== Small molecules identified in human meconium by LC-MS/MS (positive mode) ==

Meconium, the first stool of a newborn, accumulates in the fetal gut during pregnancy from swallowed amniotic fluid, shed cells and bile. It was analysed among a set of human reference materials by nontargeted positive-mode liquid chromatography–tandem mass spectrometry, with compounds named by library matching of fragment spectra.

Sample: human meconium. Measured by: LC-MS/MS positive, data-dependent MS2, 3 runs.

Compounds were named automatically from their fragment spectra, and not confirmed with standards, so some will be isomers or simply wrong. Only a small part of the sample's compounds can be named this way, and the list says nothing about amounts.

molecule	runs seen in
Glutamine	3/3
Glycocholic acid	3/3
Glycoursodeoxycholic acid	3/3
Guanidinosuccinic acid	3/3
Methionine sulfoxide	3/3
N-Acetylglucosamine	3/3
Pantothenic acid	3/3
Tyrosine	3/3
Uracil	3/3
Arginine	2/3
Biopterin	2/3
N-Acetylcarnosine	2/3
N-Acetylhistidine	2/3
N6-Threonylcarbamoyladenosine	2/3
Phenylacetylglutamine	2/3
Pregnenolone	2/3
pyroGlu-Pro	2/3
Pyroglutamyl-histidyl-proline	2/3
S-Adenosylhomocysteine	2/3
Thr-Pro	2/3
Urocanic acid	2/3

Conjugated bile acids, glycocholic and glycoursodeoxycholic acid, are consistent with bile secreted into the fetal intestine. The modified nucleoside N6-threonylcarbamoyladenosine, a breakdown product of transfer RNA, and S-adenosylhomocysteine from methylation reactions also appear.